**WW domain-binding protein 4 (Wbp4), Mus musculus [Q61048]**

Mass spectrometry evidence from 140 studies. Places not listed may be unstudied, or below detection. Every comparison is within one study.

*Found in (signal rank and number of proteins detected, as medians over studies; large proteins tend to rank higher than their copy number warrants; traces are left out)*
cardiac outflow tract [no. 590 of 6200 (1 study)]
Hepa 1-6 cells [no. 1400 of 7800 (1 study)]
Th17 cells [no. 1500 of 6000 (1 study)]
E0771 cells [no. 1900 of 6000 (1 study)]
Th2 cells [no. 2700 of 7200 (1 study)]
CD4+ T cells [no. 2800 of 7100 (4 studies, 2300 to 4000)]
cortical neurons [no. 2800 of 7000 (2 studies, 2700 to 2900)]
ML-1 cells [no. 2800 of 7000 (1 study)]
BV-2 cells [no. 3000 of 7100 (2 studies, 1000 to 4900)]
B16-F10 cells [no. 3000 of 7400 (1 study)]
forebrain excitatory neurons [no. 2400 of 4700 (1 study)]
pluripotent stem cells [no. 3000 of 7000 (1 study)]
retina [no. 2700 of 5800 (5 studies, 740 to 4200)]
NSC-34 cells [no. 2900 of 6300 (1 study)]
round spermatids [no. 3100 of 7000 (1 study)]
lung adenocarcinoma cells [no. 2900 of 5500 (1 study)]
NIH-3T3 cells [no. 3200 of 6800 (2 studies, 3200 to 3300)]
spinal cord stem cell cultures [no. 2800 of 4900 (1 study)]
tenocytes [no. 3200 of 6200 (1 study)]
cultured hippocampal neurons [no. 2700 of 4400 (1 study)]
C2C12 cells [no. 3500 of 7200 (1 study)]
IMG microglial cells [no. 3800 of 7700 (2 studies, 3400 to 4100)]
neuroblastoma tumor [no. 3900 of 8200 (2 studies, 3500 to 4300)]
bone marrow inflammatory monocytes [no. 3500 of 6700 (1 study)]
immortalized bone marrow-derived macrophages [no. 3100 of 5100 (1 study)]
CD8+ T cells [no. 3600 of 6800 (10 studies, middle half 2900 to 3700)]
activated B cells [no. 3900 of 7800 (2 studies, 3000 to 4800)]
embryonic fibroblasts [no. 3600 of 6600 (14 studies, middle half 3400 to 4400)]
neural retina [no. 3500 of 6200 (2 studies, 3000 to 4100)]
lymph node T cells [no. 3800 of 7000 (1 study)]
T cells [no. 3900 of 7400 (1 study)]
pancreatic cancer cells [no. 3900 of 7100 (1 study)]
B cells [no. 3900 of 7200 (2 studies, 3200 to 4700)]
microglia [no. 3800 of 6700 (6 studies, 1600 to 5000)]
embryonic stem cells [no. 3400 of 5300 (11 studies, middle half 2700 to 4100)]
blood progenitor cells [no. 4300 of 8300 (1 study)]
podocytes [no. 4000 of 7400 (1 study)]
spinal cord neural stem cells [no. 3500 of 5400 (1 study)]
Neuro-2a cells [no. 4000 of 7200 (2 studies, 3200 to 4800)]
LLC cells [no. 3500 of 5500 (1 study)]
posterior presomitic mesoderm [no. 4100 of 7400 (1 study)]
N9 microglia [no. 3800 of 6300 (1 study)]
bone marrow-derived macrophages [no. 4300 of 7800 (3 studies, 4300 to 4900)]
liver sinusoidal endothelial cells [no. 3900 of 6500 (1 study)]
pancreatic cancer organoids [no. 3500 of 5100 (1 study)]
somites [no. 4200 of 7500 (1 study)]
muscle stem cells [no. 4100 of 6900 (1 study)]
MutuDC cells [no. 3600 of 5200 (1 study)]
spleen [no. 4600 of 8300 (2 studies, 4300 to 4900)]
ovary [no. 4500 of 7900 (1 study)]
embryo [no. 3800 of 5700 (1 study)]
cytotoxic T cells [no. 4100 of 6600 (3 studies, 3600 to 4700)]
testis [no. 4900 of 9500 (2 studies, 4600 to 5200)]
kidney [no. 5300 of 11000 (1 study)]
cerebral cortex [no. 4300 of 6800 (1 study)]
forebrain [no. 4500 of 7600 (1 study)]
Ba/F3 cells [no. 3900 of 5700 (1 study)]
anterior presomitic mesoderm [no. 4500 of 7500 (1 study)]
brain [no. 5300 of 9900 (1 study)]
mast cells [no. 4300 of 6600 (1 study)]
embryo head [no. 4600 of 7400 (1 study)]
primary neurons [no. 5200 of 9200 (1 study)]
fibroblasts [no. 4900 of 7900 (1 study)]
MH22a cells [no. 4400 of 6300 (1 study)]
lung [no. 5200 of 8800 (2 studies, 5000 to 5400)]
cortical astrocytes [no. 4500 of 6500 (1 study)]
spermatogonia [no. 4800 of 7300 (1 study)]
pancreatic islets [no. 5200 of 8500 (2 studies, 4400 to 6000)]
spermatocytes [no. 4700 of 7000 (1 study)]
liver [no. 5200 of 7900 (9 studies, middle half 4100 to 5500)]
hepatoma cells [no. 5800 of 8600 (1 study)]
kidney glomerulus [no. 6000 of 8800 (1 study)]
glomeruli [no. 6500 of 9700 (1 study)]

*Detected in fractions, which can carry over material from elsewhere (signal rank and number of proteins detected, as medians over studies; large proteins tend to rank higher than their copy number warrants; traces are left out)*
embryonic stem cells, chromatin [no. 1600 of 7900 (1 study)]
embryonic stem cells, nucleus [no. 1800 of 6700 (1 study)]

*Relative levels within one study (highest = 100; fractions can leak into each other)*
microglia 100, BV-2 cells 53, cultured microglia 11

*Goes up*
LPS + IL-4 stimulation vs naive — primary B cells from mouse lymph nodes, activated in culture — 2.2x (n=3)
activated vs naive — primary B cells from mouse lymph nodes — 3.1x (n=3)
LPS and IL-4 (24 h) vs naive — CD19+ B cells sorted from lymph nodes of adult C57BL/6 mice — 1.8x (n=3)
anti-CD40 (40 h) vs naive — B cells purified from lymph nodes of adult C57BL/6 mice — 1.7x (n=3)
anti-CD40 + IL-4 (40 h) vs naive — B cells purified from lymph nodes of adult C57BL/6 mice — 2.7x (n=3)
anti-IgM (40 h) vs naive — B cells purified from lymph nodes of adult C57BL/6 mice — 2.2x (n=3)
anti-IgM + anti-CD40 (40 h) vs naive — B cells purified from lymph nodes of adult C57BL/6 mice — 2.3x (n=3); this study has 2 more such comparisons
CD3/CD28 stimulation for 48 h vs not stimulated, Foxk1 knockout — CD8+ T cells from wild-type mice — 1.7x (n=4)
LPS (24 h) vs untreated, in MARCKS knockout cells — immortalized mouse macrophages with CRISPR MARCKS knockout — quantified only in KO LPS 24 h (n=3)
wild-type Citrobacter rodentium infection vs uninfected — intestinal epithelial cells isolated from the colon of mice — 1.7x (n=2)
zygotene vs leptotene spermatocytes — sorted male germ cells from mouse testis — 1.5x (n=3)
Mov10l1 conditional knockout vs littermate control — testes of adult mice — 2.4x (n=5)

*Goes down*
CYLD-deficient vs wild-type, day 3 of reprogramming — mouse embryonic fibroblasts and early iPSC colonies during reprogramming with Yamanaka factors — 1.8x (n=3)
day 3 vs day 0 of reprogramming, CYLD-deficient — mouse embryonic fibroblasts and early iPSC colonies during reprogramming with Yamanaka factors — 1.7x (n=3)
Ctu1 knockout vs control, both with 50 nM rapamycin — mouse EPP2 pancreatic cancer cells with doxycycline-induced Cas9 — 1.6x (n=5)
differentiated enterocyte-like state (Wnt inhibition with IWP-2) vs crypt-like state (Wnt stimulation with CHIR99021) — mini-gut organoids grown from mouse Lgr5+ intestinal stem cells in Matrigel — 2.3x (n=3)
differentiated (Wnt inhibition, IWP-2) vs crypt-like (Wnt stimulation, CHIR99021) — mini-gut organoids grown in Matrigel from mouse Lgr5+ intestinal stem cells — 2.3x (n=3)
4 weeks vs 1 week of age — kidney of C57BL/6J mice — 1.6x (n=10)
osmotic stress (sucrose 450 mosm/L, 24 h) vs control medium, both Bpgm knockdown — mouse embryonic fibroblast (MEF) cells — 1.5x (n=5)
cycloheximide vs control — mouse NIH/3T3 fibroblasts — 1.9x (n=4)
24 h 2D culture of primary hepatocytes vs whole liver — primary hepatocytes isolated from liver of adult male C57BL/6NTac mice and 2D-cultured vs liver of adult male C57BL/6NTac mice — 2x (n=8)

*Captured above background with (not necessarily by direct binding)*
HA-IKZF1 wild-type pull-down vs control cells pull-down — anti-HA pull-downs from mouse B3 pre-B cells — quantified only in IKZF1 wild type (n=3)
MECP2 BioID pull-down vs luciferase BioID control — BioID streptavidin pull-downs from cultured mouse cortical neurons — 2.7x (n=3)
EdU pulse-chase (2 h) vs DMSO control with 2 h chase — streptavidin pull-downs of EdU-labelled DNA-bound proteins from murine polyomavirus-infected C57 mouse embryonic fibroblasts — quantified only in Chase EdU (n=5)

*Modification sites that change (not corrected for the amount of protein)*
S228 phosphorylation (Q61048): pilocarpine-induced status epilepticus vs mock treatment, both 24 h after, diazepam given to both — hippocampus of adult male C57BL/6N mice — 1.4x higher (n=4)
S97 phosphorylation (Q61048): p38a deletion (4-hydroxytamoxifen) vs ethanol vehicle — mouse mammary tumour cells with a conditional p38a (Mapk14) allele, SILAC-labelled cultures, phosphopeptide-enriched — 3.6x higher (n=7)